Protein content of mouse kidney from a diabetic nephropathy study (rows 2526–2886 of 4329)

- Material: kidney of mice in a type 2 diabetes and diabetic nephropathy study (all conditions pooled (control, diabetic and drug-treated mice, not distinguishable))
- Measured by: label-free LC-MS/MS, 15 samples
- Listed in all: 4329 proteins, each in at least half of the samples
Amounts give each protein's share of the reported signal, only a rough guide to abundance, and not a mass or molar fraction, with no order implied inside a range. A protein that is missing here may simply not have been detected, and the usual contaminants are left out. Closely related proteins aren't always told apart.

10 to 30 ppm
- Aak1, AP2-associated protein kinase 1 [Q3UHJ0]
- Abcf2, ATP-binding cassette sub-family F member 2 [Q99LE6]
- Abhd11, sn-1-specific diacylglycerol lipase ABHD11 [Q8K4F5]
- Abhd12, Lysophosphatidylserine lipase ABHD12 [Q99LR1]
- Ace2, Angiotensin-converting enzyme 2 [Q8R0I0]
- Acss3, Acyl-CoA synthetase short-chain family member 3, mitochondrial [Q14DH7]
- Ada, Adenosine deaminase [P03958]
- Adgrg1, Adhesion G-protein coupled receptor G1 [Q8K209]
- Adrm1, Proteasomal ubiquitin receptor ADRM1 [Q9JKV1]
- Agl, Glycogen debranching enzyme [F8VPN4]
- Alg5, Dolichyl-phosphate beta-glucosyltransferase [Q9DB25]
- Aoc1, Diamine oxidase [copper-containing] [Q8JZQ5]
- Arfgef2, Brefeldin A-inhibited guanine nucleotide-exchange protein 2 [A2A5R2]
- Arhgef1, Rho guanine nucleotide exchange factor 1 [Q61210]
- Arhgef12, Rho guanine nucleotide exchange factor 12 [Q8R4H2]
- Armc1, Armadillo repeat-containing protein 1 [Q9D7A8]
- Atp13a1, Endoplasmic reticulum transmembrane helix translocase [Q9EPE9]
- Atp2b4, Plasma membrane calcium-transporting ATPase 4 [Q6Q477]
- Atp6v1c2, V-type proton ATPase subunit C 2 [Q99L60]
- Atxn10, Ataxin-10 [P28658]
- Babam2, BRISC and BRCA1-A complex member 2 [Q8K3W0]
- Bag1, BAG family molecular chaperone regulator 1 [Q60739]
- Bag5, BAG family molecular chaperone regulator 5 [Q8CI32]
- Bag6, Large proline-rich protein BAG6 [Q9Z1R2]
- Bcas2, Pre-mRNA-splicing factor SPF27 [Q9D287]
- Bckdk, Branched-chain alpha-ketoacid dehydrogenase kinase [O55028]
- Birc6, Dual E2 ubiquitin-conjugating enzyme/E3 ubiquitin-protein ligase BIRC6 [O88738]
- Bola1, BolA-like protein 1 [Q9D8S9]
- Bola2, BolA-like protein 2 [Q8BGS2]
- Brcc3, Lys-63-specific deubiquitinase BRCC36 [P46737]
- Brk1, Protein BRICK1 [Q91VR8]
- C1qb, Complement C1q subcomponent subunit B [P14106]
- C1qc, Complement C1q subcomponent subunit C [Q02105]
- C2cd2l, Phospholipid transfer protein C2CD2L [Q80X80]
- Cad, Multifunctional protein CAD [B2RQC6]
- Carhsp1, Calcium-regulated heat stable protein 1 [Q9CR86]
- Cars2, Probable cysteine--tRNA ligase, mitochondrial [Q8BYM8]
- Ccdc25, Coiled-coil domain-containing protein 25 [Q78PG9]
- Ccdc90b, Coiled-coil domain-containing protein 90B, mitochondrial [Q8C3X2]
- Ccdc93, Coiled-coil domain-containing protein 93 [Q7TQK5]
- Cd38, ADP-ribosyl cyclase/cyclic ADP-ribose hydrolase 1 [P56528]
- Cd9, CD9 antigen [P40240]
- Cd93, Complement component C1q receptor [O89103]
- Cdhr2, Cadherin-related family member 2 [E9Q7P9]
- Cdk5, Cyclin-dependent kinase 5 [P49615]
- Ces1, Liver carboxylesterase 1 [Q8VCC2]
- Cfhr2, BC026782 protein [Q8R0I8]
- Cgn, Cingulin [P59242]
- Chchd1, Small ribosomal subunit protein mS37 [Q9CQA6]
- Chchd7, Coiled-coil-helix-coiled-coil-helix domain-containing protein 7 [Q8K2Q5]
- Cherp, Calcium homeostasis endoplasmic reticulum protein [Q8CGZ0]
- Chmp6, Charged multivesicular body protein 6 [P0C0A3]
- Clcnka, Chloride channel protein ClC-Ka [Q9WUB7]
- Cnn1, Calponin-1 [Q08091]
- Commd5, COMM domain-containing protein 5 [Q8R395]
- Cpn2, Carboxypeptidase N subunit 2 [Q9DBB9]
- Crip2, Cysteine-rich protein 2 [Q9DCT8]
- Csnk1a1, Casein kinase I isoform alpha [Q8BK63]
- Cstf2/Cstf2t, Cleavage stimulation factor subunit 2 [Q8BIQ5]
- Cul4a, Cullin-4A [Q3TCH7]
- Cyb5r1, NADH-cytochrome b5 reductase 1 [Q9DB73]
- Cyp27a1, Sterol 26-hydroxylase, mitochondrial [Q9DBG1]
- Cyp2s1, Cytochrome P450 2S1 [Q9DBX6]
- Cyp4a12a, Cytochrome P450 4A12A [Q91WL5]
- Dcaf8, DDB1- and CUL4-associated factor 8 [Q8N7N5]
- Dctn3, Dynactin subunit 3 [Q9Z0Y1]
- Ddi2, Protein DDI1 homolog 2 [A2ADY9]
- Ddx46, Probable ATP-dependent RNA helicase DDX46 [Q569Z5]
- Dhcr24, Delta(24)-sterol reductase [Q8VCH6]
- Dmd, Dystrophin [P11531]
- Dnajc8, DnaJ homolog subfamily C member 8 [Q6NZB0]
- Dnph1, 5-hydroxymethyl-dUMP N-hydrolase [Q80VJ3]
- Dpyd, Dihydropyrimidine dehydrogenase [NADP(+)] [Q8CHR6]
- Dst, Dystonin [Q91ZU6]
- Dync1li2, Cytoplasmic dynein 1 light intermediate chain 2 [Q6PDL0]
- Ecpas, Proteasome adapter and scaffold protein ECM29 [Q6PDI5]
- Edc4, Enhancer of mRNA-decapping protein 4 [Q3UJB9]
- Efemp2, EGF-containing fibulin-like extracellular matrix protein 2 [Q9WVJ9]
- Efhd1, EF-hand domain-containing protein D1 [Q9D4J1]
- Eif2ak2, Interferon-induced, double-stranded RNA-activated protein kinase [Q03963]
- Eif3j1/Eif3j2, Eukaryotic translation initiation factor 3 subunit J-A [Q3UGC7]
- Eif4g3, Eukaryotic translation initiation factor 4 gamma 3 [Q80XI3]
- Eipr1, EARP and GARP complex-interacting protein 1 [Q8K0G5]
- Elmo3, Engulfment and cell motility protein 3 [Q8BYZ7]
- Entpd2, Ectonucleoside triphosphate diphosphohydrolase 2 [O55026]
- Erbin, Erbin [Q80TH2]
- Erc1, ELKS/Rab6-interacting/CAST family member 1 [Q99MI1]
- Ermp1, Endoplasmic reticulum metallopeptidase 1 [Q3UVK0]
- Exoc2, Exocyst complex component 2 [Q9D4H1]
- Exoc5, Exocyst complex component 5 [Q3TPX4]
- Exoc6, Exocyst complex component 6 [Q8R313]
- Fam98a, Protein FAM98A [Q3TJZ6]
- Farp1, FERM, ARHGEF and pleckstrin domain-containing protein 1 [F8VPU2]
- Fbp2, Fructose-1,6-bisphosphatase isozyme 2 [P70695]
- Fcho2, F-BAR domain only protein 2 [Q3UQN2]
- Fdx1, Adrenodoxin, mitochondrial [P46656]
- Fdxr, NADPH:adrenodoxin oxidoreductase, mitochondrial [Q61578]
- Fhit, Bis(5'-adenosyl)-triphosphatase [O89106]
- Fhl3, Four and a half LIM domains protein 3 [Q9R059]
- Fkbp15, FK506-binding protein 15 [Q6P9Q6]
- Fn3krp, Ketosamine-3-kinase [Q8K274]
- Fndc3a, Fibronectin type-III domain-containing protein 3A [Q8BX90]
- Fnta, Protein farnesyltransferase/geranylgeranyltransferase type-1 subunit alpha [Q61239]
- Gaa, Lysosomal alpha-glucosidase [P70699]
- Gadd45gip1, Large ribosomal subunit protein mL64 [Q9CR59]
- Galc, Galactocerebrosidase [P54818]
- Galt, Galactose-1-phosphate uridylyltransferase [Q03249]
- Gapvd1, GTPase-activating protein and VPS9 domain-containing protein 1 [Q6PAR5]
- Gbf1, Golgi-specific brefeldin A-resistance guanine nucleotide exchange factor 1 [Q6DFZ1]
- Gga1, ADP-ribosylation factor-binding protein GGA1 [Q8R0H9]
- Ggps1, Geranylgeranyl pyrophosphate synthase [Q9WTN0]
- Ggt5, Glutathione hydrolase 5 proenzyme [Q9Z2A9]
- Git2, ARF GTPase-activating protein GIT2 [Q9JLQ2]
- Glipr2, Golgi-associated plant pathogenesis-related protein 1 [Q9CYL5]
- Gmppb, Mannose-1-phosphate guanylyltransferase catalytic subunit beta [Q8BTZ7]
- Gmpr2, GMP reductase 2 [Q99L27]
- Gnai1, Guanine nucleotide-binding protein G(i) subunit alpha-1 [B2RSH2]
- Gng5, Guanine nucleotide-binding protein G(I)/G(S)/G(O) subunit gamma-5 [Q80SZ7]
- Gnl1, Guanine nucleotide-binding protein-like 1 [P36916]
- Gns, N-acetylglucosamine-6-sulfatase [Q8BFR4]
- Golga3, Golgin subfamily A member 3 [P55937]
- Gpt2, Alanine aminotransferase 2 [Q8BGT5]
- Gucy1a1, Guanylate cyclase soluble subunit alpha-1 [Q9ERL9]
- Guk1, Guanylate kinase [Q64520]
- H2-Eb1, H-2 class II histocompatibility antigen, I-A beta chain [O78196]
- Hdac2, Histone deacetylase 2 [P70288]
- Heatr5b, HEAT repeat-containing protein 5B [Q8C547]
- Hint3, Adenosine 5'-monophosphoramidase HINT3 [Q9CPS6]
- Hmgb3, High mobility group protein B3 [O54879]
- Hmgn5, High mobility group nucleosome-binding domain-containing protein 5 [Q9JL35]
- Hnrnpdl, Heterogeneous nuclear ribonucleoprotein D-like [Q9Z130]
- Hscb, Iron-sulfur cluster co-chaperone protein HscB [Q8K3A0]
- Hspbp1, Hsp70-binding protein 1 [Q99P31]
- Htra1, Serine protease HTRA1 [Q9R118]
- Ifi204, Interferon-activable protein 204 [P0DOV2]
- Ifi30, Gamma-interferon-inducible lysosomal thiol reductase [Q9ESY9]
- Igh, Igh protein [Q6PIP8]
- Ighv1-76, Immunoglobulin heavy variable 1-76 [A0A0B4J1N0]
- Ighv14-2, IgM heavy chain VDJ region [X5J525]
- Inpp5b, Type II inositol 1,4,5-trisphosphate 5-phosphatase [Q8K337]
- Isca2, Iron-sulfur cluster assembly 2 homolog, mitochondrial [Q9DCB8]
- Itgb4, Integrin beta-4 [A2A863]
- Ivns1abp, Influenza virus NS1A-binding protein homolog [Q920Q8]
- Klkb1, Plasma kallikrein [P26262]
- Krt20, Keratin, type I cytoskeletal 20 [Q9D312]
- L3hypdh, Trans-L-3-hydroxyproline dehydratase [Q9CXA2]
- Lamtor2, Ragulator complex protein LAMTOR2 [Q9JHS3]
- Lamtor5, Ragulator complex protein LAMTOR5 [Q9D1L9]
- Lancl2, LanC-like protein 2 [Q9JJK2]
- Lcmt1, Leucine carboxyl methyltransferase 1 [A0A0U1RNF2]
- Lmf2, Lipase maturation factor 2 [Q8C3X8]
- Lrrc8a, Volume-regulated anion channel subunit LRRC8A [Q80WG5]
- Ltf, Lactotransferrin [P08071]
- Lzic, Protein LZIC [Q8K3C3]
- Man1a1, Mannosyl-oligosaccharide 1,2-alpha-mannosidase IA [P45700]
- Man2c1, Alpha-mannosidase 2C1 [Q91W89]
- Map2k2, Dual specificity mitogen-activated protein kinase kinase 2 [Q63932]
- Map2k4, Dual specificity mitogen-activated protein kinase kinase 4 [P47809]
- Mapkapk2, MAP kinase-activated protein kinase 2 [P49138]
- Mark2, Serine/threonine-protein kinase MARK2 [Q05512]
- Mbl2, Mannose-binding protein C [P41317]
- Mcam, Cell surface glycoprotein MUC18 [Q8R2Y2]
- Mcts1/Mcts2, Malignant T-cell-amplified sequence 1 [Q9DB27]
- Mdp1, Magnesium-dependent phosphatase 1 [Q9D967]
- Me2, NAD-dependent malic enzyme, mitochondrial [Q99KE1]
- Mia2, Melanoma inhibitory activity protein 2 [Q91ZV0]
- Mipep, Mitochondrial intermediate peptidase [A6H611]
- Mpp7, MAGUK p55 subfamily member 7 [Q8BVD5]
- Mpv17l, Mpv17-like protein [Q99MS3]
- Mrpl14, Large ribosomal subunit protein uL14m [Q9D1I6]
- Mrpl15, Large ribosomal subunit protein uL15m [Q9CPR5]
- Mrpl24, Large ribosomal subunit protein uL24m [Q9CQ06]
- Mrpl32, Large ribosomal subunit protein bL32m [Q9DCI9]
- Mrpl46, Large ribosomal subunit protein mL46 [Q9EQI8]
- Mrpl48, Large ribosomal subunit protein mL48 [Q8JZS9]
- Mrpl9, Large ribosomal subunit protein bL9m [Q99N94]
- Mrps16, Small ribosomal subunit protein bS16m [Q9CPX7]
- Mrps23, Small ribosomal subunit protein mS23 [Q8VE22]
- Mrps34, Small ribosomal subunit protein mS34 [Q9JIK9]
- Msrb2, Methionine-R-sulfoxide reductase B2, mitochondrial [Q78J03]
- Mt1, Metallothionein-1 [P02802]
- Mtatp6, ATP synthase F(0) complex subunit a [P00848]
- Mtif2, Translation initiation factor IF-2, mitochondrial [Q91YJ5]
- Mup14, Major urinary protein 12 [A2CEK7]
- Mup8, Major urinary protein 5 [A2AKN8]
- Myadm, Myeloid-associated differentiation marker [O35682]
- Mydgf, Myeloid-derived growth factor [Q9CPT4]
- Myef2, Myelin expression factor 2 [Q8C854]
- Myo1e, Unconventional myosin-Ie [E9Q634]
- Naaa, N-acylethanolamine-hydrolyzing acid amidase [Q9D7V9]
- Naalad2, N-acetylated-alpha-linked acidic dipeptidase 2 [Q9CZR2]
- Nae1, NEDD8-activating enzyme E1 regulatory subunit [Q8VBW6]
- Naglu, Alpha-N-acetylglucosaminidase [O88325]
- Nbas, Neuroblastoma amplified sequence [E9Q411]
- Ncbp1, Nuclear cap-binding protein subunit 1 [Q3UYV9]
- Ndrg3, Protein NDRG3 [Q9QYF9]
- Necap2, Adaptin ear-binding coat-associated protein 2 [Q9D1J1]
- Nme3, Nucleoside diphosphate kinase 3 [Q9WV85]
- Nmi, N-myc-interactor [O35309]
- Nmnat3, Nicotinamide/nicotinic acid mononucleotide adenylyltransferase 3 [Q99JR6]
- Nmral1, NmrA-like family domain-containing protein 1 [Q8K2T1]
- Nsun2, RNA cytosine C(5)-methyltransferase NSUN2 [Q1HFZ0]
- Nudt4, Diphosphoinositol polyphosphate phosphohydrolase 2 [Q8R2U6]
- Nudt5, ADP-sugar pyrophosphatase [Q9JKX6]
- Nup155, Nuclear pore complex protein Nup155 [Q99P88]
- Nup205, Nucleoporin 205 [B9EJ54]
- Oas1a, 2'-5'-oligoadenylate synthase 1A [P11928]
- Ogdhl, 2-oxoglutarate dehydrogenase-like, mitochondrial [B2RXT3]
- Ogt, UDP-N-acetylglucosamine--peptide N-acetylglucosaminyltransferase 110 kDa subunit [Q8CGY8]
- Olfm4, Olfactomedin-4 [Q3UZZ4]
- Osbpl1a, Oxysterol-binding protein-related protein 1 [Q91XL9]
- Osbpl3, Oxysterol-binding protein-related protein 3 [Q9DBS9]
- Osbpl9, Oxysterol-binding protein-related protein 9 [A2A8Z1]
- Osgep, tRNA N6-adenosine threonylcarbamoyltransferase [Q8BWU5]
- Otud4, OTU domain-containing protein 4 [B2RRE7]
- Oxnad1, Oxidoreductase NAD-binding domain-containing protein 1 [Q8VE38]
- P2rx4, P2X purinoceptor 4 [Q9JJX6]
- Pakap, PALM2-AKAP2 fusion protein [O54931]
- Pals1, Protein PALS1 [Q9JLB2]
- Pard6b/Pard6a/Pard6g, Partitioning defective 6 homolog beta [Q9JK83]
- Pcyt2, Ethanolamine-phosphate cytidylyltransferase [Q922E4]
- Pdap1, 28 kDa heat- and acid-stable phosphoprotein [Q3UHX2]
- Pdp1, [Pyruvate dehydrogenase [acetyl-transferring]]-phosphatase 1, mitochondrial [Q3UV70]
- Pdzd11, PDZ domain-containing protein 11 [Q9CZG9]
- Pex14, Peroxisomal membrane protein PEX14 [Q9R0A0]
- Pex5, Peroxisomal targeting signal 1 receptor [O09012]
- Pfdn1, Prefoldin subunit 1 [Q9CWM4]
- Pfdn6, Prefoldin subunit 6 [Q03958]
- Pgpep1, Pyroglutamyl-peptidase 1 [Q9ESW8]
- Phldb2, Pleckstrin homology-like domain family B member 2 [Q8K1N2]
- Pld4, 5'-3' exonuclease PLD4 [Q8BG07]
- Plekha7, Pleckstrin homology domain-containing family A member 7 [Q3UIL6]
- Plekhf2, Pleckstrin homology domain-containing family F member 2 [Q91WB4]
- Pnpla6, Patatin-like phospholipase domain-containing protein 6 [Q3TRM4]
- Pon3, Serum paraoxonase/lactonase 3 [Q62087]
- Ppil1, Peptidyl-prolyl cis-trans isomerase-like 1 [Q9D0W5]
- Ppm1b, Protein phosphatase 1B [P36993]
- Ppme1, Protein phosphatase methylesterase 1 [Q8BVQ5]
- Ppox, Protoporphyrinogen oxidase [P51175]
- Ppp2r5a, Serine/threonine-protein phosphatase 2A 56 kDa regulatory subunit alpha isoform [Q6PD03]
- Prkar2b, cAMP-dependent protein kinase type II-beta regulatory subunit [P31324]
- Prkcd, Protein kinase C delta type [P28867]
- Prpf31, U4/U6 small nuclear ribonucleoprotein Prp31 [Q8CCF0]
- Prpf6, Pre-mRNA-processing factor 6 [Q91YR7]
- Prph, Peripherin [P15331]
- Prpsap1, Phosphoribosyl pyrophosphate synthase-associated protein 1 [Q9D0M1]
- Prrc1, Protein PRRC1 [Q3UPH1]
- Pspc1, Paraspeckle component 1 [Q8R326]
- Ptgis, Prostacyclin synthase [O35074]
- Ptpn1, Tyrosine-protein phosphatase non-receptor type 1 [P35821]
- Ptpra, Receptor-type tyrosine-protein phosphatase alpha [P18052]
- Pvalb, Parvalbumin alpha [P32848]
- Pxmp2, Peroxisomal membrane protein 2 [P42925]
- Pycr2, Pyrroline-5-carboxylate reductase 2 [Q922Q4]
- Rab11fip3, Rab11 family-interacting protein 3 [Q8CHD8]
- Rab5a, Ras-related protein Rab-5A [Q9CQD1]
- Rac2, Ras-related C3 botulinum toxin substrate 2 [Q05144]
- Rae1, mRNA export factor [Q8C570]
- Rap2b, Ras-related protein Rap-2b [P61226]
- Rap2c, Ras-related protein Rap-2c [Q8BU31]
- Rbm14, RNA-binding protein 14 [Q8C2Q3]
- Rbm26, RNA-binding protein 26 [Q6NZN0]
- Rbpms, RNA-binding protein with multiple splicing [Q9WVB0]
- Reg1, Lithostathine-1 [P43137]
- Rgn, Regucalcin [Q64374]
- Rnf14, E3 ubiquitin-protein ligase RNF14 [Q9JI90]
- Rraga/Rragb, Ras-related GTP-binding protein A [Q80X95]
- Rufy1, RUN and FYVE domain-containing protein 1 [Q8BIJ7]
- Saa4, Serum amyloid A-4 protein [P31532]
- Scamp2, Secretory carrier-associated membrane protein 2 [Q9ERN0]
- Sco1, Protein SCO1 homolog, mitochondrial [Q5SUC9]
- Sco2, Protein SCO2 homolog, mitochondrial [Q8VCL2]
- Scrn3, Secernin-3 [Q3TMH2]
- Sec24b, SEC24 homolog B, COPII coat complex component [Q80ZX0]
- Sec24d, SEC24 homolog D, COPII coat complex component [Q6NXL1]
- Septin6, Septin-6 [Q9R1T4]
- Serpina10, Protein Z-dependent protease inhibitor [Q8R121]
- Serpina3m, Serine protease inhibitor A3M [Q03734]
- Serpina6, Corticosteroid-binding globulin [Q06770]
- Serpine2, Glia-derived nexin [Q07235]
- Sf3b4, Splicing factor 3B subunit 4 [Q8QZY9]
- Sfrp1, Secreted frizzled-related protein 1 [Q8C4U3]
- Sgk2, Serine/threonine-protein kinase Sgk2 [Q9QZS5]
- Sh3bgrl2, SH3 domain-binding glutamic acid-rich-like protein 2 [Q8BG73]
- Sh3gl1, Endophilin-A2 [Q62419]
- Shpk, Sedoheptulokinase [Q9D5J6]
- Sirpa, Tyrosine-protein phosphatase non-receptor type substrate 1 [P97797]
- Sirt2, NAD-dependent protein deacetylase sirtuin-2 [Q8VDQ8]
- Skic8, Superkiller complex protein 8 [Q9ERF3]
- Slc17a3 [Q5SZ93]
- Slc22a30, Solute carrier family 22, member 30 [Q96LX3]
- Slc22a8, Organic anion transporter 3 [O88909]
- Slc25a17, Peroxisomal membrane protein PMP34 [O70579]
- Slc25a21, Mitochondrial 2-oxodicarboxylate carrier [Q8BZ09]
- Slc26a1, Sulfate anion transporter 1 [P58735]
- Slc27a1, Long-chain fatty acid transport protein 1 [Q60714]
- Slc44a1, Choline transporter-like protein 1 [Q6X893]
- Slirp, SRA stem-loop-interacting RNA-binding protein, mitochondrial [Q9D8T7]
- Slmap, Sarcolemmal membrane-associated protein [Q3URD3]
- Smarca4, SWI/SNF-related matrix-associated actin-dependent regulator of chromatin subfamily A member 4 [Q3TKT4]
- Smim1, Small integral membrane protein 1 [P0C8K7]
- Snapin, SNARE-associated protein Snapin [Q9Z266]
- Sncg, Gamma-synuclein [Q9Z0F7]
- Snrnp40, U5 small nuclear ribonucleoprotein 40 kDa protein [Q6PE01]
- Snrpf, Small nuclear ribonucleoprotein F [P62307]
- Snx18, Sorting nexin-18 [Q91ZR2]
- Snx7, Sorting nexin-7 [Q9CY18]
- Spp1, Osteopontin [P10923]
- Spryd4, SPRY domain-containing protein 4 [Q91WK1]
- Sptlc1, Serine palmitoyltransferase 1 [O35704]
- Sqstm1, Sequestosome-1 [Q64337]
- Srm, Spermidine synthase [Q64674]
- Srp9, Signal recognition particle 9 kDa protein [P49962]
- Srsf4, Serine/arginine-rich splicing factor 4 [Q8VE97]
- Stab1, Stabilin-1 [Q8R4Y4]
- Stk3/Stk4, Serine/threonine-protein kinase 3 [Q9JI10]
- Strn3, Striatin-3 [Q9ERG2]
- Stx12, Syntaxin-12 [Q9ER00]
- Stx4, Syntaxin-4 [P70452]
- Sub1, Activated RNA polymerase II transcriptional coactivator p15 [P11031]
- Sumo1, Small ubiquitin-related modifier 1 [P63166]
- Syap1, Synapse-associated protein 1 [Q9D5V6]
- Tars2, Threonine--tRNA ligase, mitochondrial [Q3UQ84]
- Tbrg4, FAST kinase domain-containing protein 4 [Q91YM4]
- Tcirg1, V-type proton ATPase subunit a [Q9JL12]
- Tcn2, Transcobalamin-2 [O88968]
- Tgoln1/Tgoln2, Trans-Golgi network integral membrane protein 1 [Q62313]
- Thap4, Peroxynitrite isomerase THAP4 [Q6P3Z3]
- Thrap3, Thyroid hormone receptor-associated protein 3 [Q569Z6]
- Thy1, Thy-1 membrane glycoprotein [P01831]
- Timm10b, Mitochondrial import inner membrane translocase subunit Tim10 B [Q9WV96]
- Timm29, Mitochondrial import inner membrane translocase subunit Tim29 [Q8BGX2]
- Tiprl, TIP41-like protein [Q8BH58]
- Tmco1, Calcium load-activated calcium channel [Q921L3]
- Tomm20, Mitochondrial import receptor subunit TOM20 homolog [Q9DCC8]
- Tomm5, Mitochondrial import receptor subunit TOM5 homolog [B1AXP6]
- Trappc3, Trafficking protein particle complex subunit 3 [O55013]
- Trip12, E3 ubiquitin-protein ligase TRIP12 [G5E870]
- Tsg101, Tumor susceptibility gene 101 protein [Q61187]
- Tspan9, Tetraspanin-9 [Q8BJU2]
- Ttc36, Tetratricopeptide repeat protein 36 [Q8VBW8]
- Txndc12, Thioredoxin domain-containing protein 12 [Q9CQU0]
- Uap1, UDP-N-acetylhexosamine pyrophosphorylase [Q91YN5]
- Uba3, NEDD8-activating enzyme E1 catalytic subunit [Q8C878]
- Ube2z, Ubiquitin-conjugating enzyme E2 Z [Q3UE37]
- Uck1, Uridine-cytidine kinase 1 [P52623]
- Ufl1, E3 UFM1-protein ligase 1 [Q8CCJ3]
- Ugt1a10, UDP-glucuronosyltransferase [Q5FW80]
- Usp10, Ubiquitin carboxyl-terminal hydrolase 10 [P52479]
- Usp15, Ubiquitin carboxyl-terminal hydrolase 15 [Q8R5H1]
- Usp19, Ubiquitin carboxyl-terminal hydrolase 19 [Q3UJD6]
- Usp39, Ubiquitin carboxyl-terminal hydrolase 39 [Q3TIX9]
- Vcan, Versican core protein [Q62059]
- Vps18, Vacuolar protein sorting-associated protein 18 homolog [Q8R307]
- Vps45, Vacuolar protein sorting-associated protein 45 [P97390]
- Vwa1, von Willebrand factor A domain-containing protein 1 [Q8R2Z5]
- Wasf2, Actin-binding protein WASF2 [Q8BH43]
- Washc5, WASH complex subunit 5 [Q8C2E7]
- Wdr13, WD repeat-containing protein 13 [Q91V09]
- Xrn2, 5'-3' exoribonuclease 2 [Q9DBR1]
- Yars2, Tyrosine--tRNA ligase, mitochondrial [Q8BYL4]